## Ndufs5 – NADH dehydrogenase [ubiquinone] iron-sulfur protein 5 in Rattus norvegicus [B5DEL8]

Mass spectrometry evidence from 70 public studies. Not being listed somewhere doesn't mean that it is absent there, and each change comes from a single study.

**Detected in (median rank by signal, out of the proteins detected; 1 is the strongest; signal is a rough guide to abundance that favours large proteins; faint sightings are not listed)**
kidney tubules: #92 of 5900 (1 study)
glomerulus: #160 of 6200 (1 study)
medial prefrontal cortex: #170 of 4500 (1 study)
nucleus accumbens: #250 of 5900 (2 studies, 160 to 350)
heart: #280 of 3200 (10 studies, middle half 220 to 400)
atrial cardiomyocytes: #400 of 4400 (1 study)
heart left ventricle: #380 of 3300 (5 studies, 190 to 710)
kidney: #660 of 6200 (4 studies, 490 to 3200)
INS-1E cells: #1000 of 10000 (1 study)
neocortex: #600 of 3300 (1 study)
hippocampus: #720 of 4400 (9 studies, middle half 500 to 1300)
spinal dorsal horn: #480 of 1700 (1 study)
medial amygdala: #870 of 4500 (1 study)
frontal cortex: #990 of 5800 (2 studies, 980 to 1000)
brain: #790 of 3300 (5 studies, 620 to 1100)
trigeminal ganglion: #970 of 4800 (1 study)
primary hepatocytes: #670 of 2200 (1 study)
spinal cord: #1200 of 6700 (2 studies, 1100 to 1300)
liver: #970 of 3500 (6 studies, 890 to 1100)
cerebral cortex: #1100 of 3900 (1 study)
cerebellum molecular layer: #1500 of 5100 (1 study)
bone marrow mesenchymal stromal cells: #1800 of 7300 (1 study)
ependymal cells: #730 of 1100 (1 study)
cerebellar white matter: #1500 of 4900 (1 study)
colon: #1000 of 1800 (1 study)
cardiomyocytes: #1600 of 4700 (2 studies, 400 to 2800)
submandibular gland: #1600 of 4700 (1 study)
cortical neurons: #1400 of 3300 (2 studies, 880 to 2000)
cultured neuronal cells: #2000 of 6300 (1 study)
prostate: #1700 of 3900 (1 study)
NR8383 cells: #2300 of 6000 (1 study)
neurointermediate lobe of pituitary: #2500 of 7000 (1 study)
astrocytes: #1900 of 3700 (1 study)
RCS cells: #1800 of 3400 (1 study)
INS-1 cells: #2400 of 5000 (1 study)
PC12 cells: #2500 of 3600 (1 study)

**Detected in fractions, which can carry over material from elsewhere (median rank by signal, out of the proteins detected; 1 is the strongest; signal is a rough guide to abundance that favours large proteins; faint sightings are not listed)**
INS-1E cells, nucleus: #390 of 9300 (1 study)
frontal cortex, synaptosomes: #540 of 6700 (1 study)
INS-1E cells, membranes: #910 of 9300 (1 study)
hippocampus, synaptosomes: #580 of 2100 (1 study)
L6 myoblasts, membranes: #1000 of 6200 (1 study)
liver, microsomes: #1200 of 5400 (1 study)

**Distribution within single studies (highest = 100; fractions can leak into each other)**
fractions of INS-1E cells: nucleus 100, membranes 24, whole 21, cytoplasm 1

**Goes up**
Torin1 vs untreated, Tex264 knockout [rat RCS chondrosarcoma cells]: 1.5-fold (n=4)

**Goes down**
angiotumoroid (tumor cells plus microvascular fragments) vs tumor cell spheroid [angiotumoroids of primary rat breast tumor cells co-cultured with adipose-derived microvascular fragments in low-attachment culture vs spheroids of primary rat breast tumor cells grown in low-attachment culture]: 4.3-fold (n=4)
angiotumoroid (tumor cells plus microvascular fragments) vs microvascular fragment spheroid [angiotumoroids of primary rat breast tumor cells co-cultured with adipose-derived microvascular fragments in low-attachment culture vs spheroids of rat adipose-derived microvascular fragments grown in low-attachment culture]: 2.8-fold (n=4)
Tbx18 transduction vs GFP transduction [neonatal rat ventricular myocytes in culture]: 1.4-fold (n=5)

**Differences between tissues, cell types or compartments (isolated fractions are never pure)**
brain vs liver [Rattus norvegicus]: 1.9-fold higher (n=3)
defect callus with scaffold vs contralateral bone, diabetic rats, 21 days [femoral bone tissue of rats]: 1.8-fold higher (n=4)
cytoplasm vs total lysate [Rattus norvegicus INS-1E cells]: 65-fold lower (n=3)
nucleus vs total lysate [Rattus norvegicus INS-1E cells]: 4.6-fold higher (n=3)
kidney vs liver [Rattus norvegicus]: 1.9-fold higher (n=3)
tubules vs glomeruli, after ex vivo perifusion [Rattus norvegicus]: 2.1-fold higher (n=3)